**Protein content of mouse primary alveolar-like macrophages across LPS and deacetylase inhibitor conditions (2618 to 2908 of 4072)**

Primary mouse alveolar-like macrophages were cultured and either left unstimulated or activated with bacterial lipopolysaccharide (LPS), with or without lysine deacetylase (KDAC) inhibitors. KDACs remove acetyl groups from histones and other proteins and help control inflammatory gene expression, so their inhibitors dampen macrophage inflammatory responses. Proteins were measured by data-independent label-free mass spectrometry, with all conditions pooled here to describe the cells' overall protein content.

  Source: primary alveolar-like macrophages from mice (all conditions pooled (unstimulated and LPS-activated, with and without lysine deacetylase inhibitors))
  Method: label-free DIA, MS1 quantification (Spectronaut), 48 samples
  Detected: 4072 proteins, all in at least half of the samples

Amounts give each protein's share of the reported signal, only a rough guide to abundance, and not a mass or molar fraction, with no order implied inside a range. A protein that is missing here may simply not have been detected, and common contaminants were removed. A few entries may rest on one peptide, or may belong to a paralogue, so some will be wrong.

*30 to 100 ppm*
Abcc10; Acap1; Acbd6; Acp6; Adam10; Adi1; Ak4; Akap13; Aldh1b1.
Antxr1; Apmap; Apoo; Aqr; Arhgap25; Arhgef7; Arid3a; Arrb1; Asah1.
Atp1a3; Aurkb; Bcap29; Bcl10; Birc6; Bloc1s5; Bltp3b; Bphl; Brca1.
Bzw1; C4b; C5ar1; Cant1; Cc2d1a; Ccdc12; Ccdc50; Ccdc86; Cd36.
Cdkn1b; Cep55; Chchd1; Chmp2a; Chmp2b; Chmp7; Chp1; Ciapin1; Cks1b.
Cmc1; Cmc2; Cnot4; Commd9; Cpd; Cpeb4; Crat; Csnk1g1; Cyp4f3.
Cyth1; Dbt; Dcxr; Ddrgk1; Ddx20; Ddx52; Dkc1; Dnajc11; Dock8.
Dr1; Eef1akmt1; Eloa; Emc4; Epsti1; Ercc6l; Erlin1; Ermp1; Ero1b.
Exoc7; Exosc10; Fam114a2; Fam221a; Fam98a; Fis1; Fmr1; Fry; Fxr2.
Gaa; Galnt2; Gas7; Glmp; Glod4; Golga5; Gpd1l; Gpkow; Gpr84.
Gpx4; Gripap1; Grsf1; Hax1; Hmg20a; Hook3; Hp1bp3; Hscb; Hsd17b12.
Iah1; Ier5; Ifih1; Ifit2; Ikzf1; Inip; Ints12; Iqsec1; Irak4.
Ivns1abp; Junb; Kank2; Kctd16; Kctd9; Kif1b; Klf13; Kras; Krt8.
Lemd2; Lgals4; Limd1; Llph; Lpcat2; Lrrc40; Lsm6; Mak16; Man2c1.
Manba; Map2k2; Meak7; Mief1; Mitf; Mlec; Mlkl; Mmut; Mphosph6.
Mprip; Mrc1; Mrpl11; Mrpl40; Mrps18a; Mrps7; Mrtfa; Msr1; Msra.
Mtx1; Mtx2; Myo6; Naa20; Naip2; Ncaph2; Nckap1l; Ncoa2; Ndufb10.
Ndufs5; Ndufv1; Ndufv2; Nek7; Nelfe; Nherf2; Nr3c1; Nrbp1; Nub1.
Nucks1; Nudt2; Nup107; Nup35; Ogfr; Osbpl9; Oxa1l; Papss1; Parp3.
Pcmt1; Pdcd2; Pdxk; Pea15; Pelo; Pex11b; Pgm2; Pgm3; Phactr4.
Plaa; Plch1; Plekha2; Pmf1; Pola2; Pold1; Pole4; Ppm1f; Ppp1r21.
Ppp3ca; Prcp; Prpf38a; Rab21; Rab31; Rab3d; Rabep2; Rad51ap1; Raf1.
Ranbp9; Rassf4; Rbck1; Rbm12; Rbm26; Rbm4; Rbmxl1; Rmdn1; Rnf31.
Rngtt; Rpa1; Rpap3; Rpl22l1; Rprd1a; Rps6ka1; Rps6kb2; Rrm2; RtcA.
Rxrb; Samsn1; Sbno1; Scaf1; Sco2; Scrn2; Sdad1; Sec23a; Serhl.
Slc25a12; Slc25a22; Slc39a8; Smap1; Smarcb1; Smarcd2; Smpdl3b; Sowahc; Sp1.
Spag7; Spart; Spcs2; Spin1; Srfbp1; Stim1; Stk10; Stx8; Suds3.
Suz12; Svil; Tacc1; Taf10; Tbc1d10b; Tbcel; Themis2; Thyn1; Tipin.
Tkfc; Tlr3; Tm9sf4; Tmem109; Tmem30a; Tmx3; Tnip2; Trappc1; Trim33.
Trip12; Trps1; Tsg101; Tsn; Tstd3; Ttc33; Ttc9c; Uap1; Ube2l6.
Ubxn4; Ubxn6; Ubxn7; Utp15; Vav3; Vcl; Vgll4; Vps18; Vti1b.
Wac; Wdfy4; Wwp2; Xpo5; Xpo7; Ybx3; Yme1l1; Ythdf3; Znf830.
Znfx1; Znrd2; Znrf2.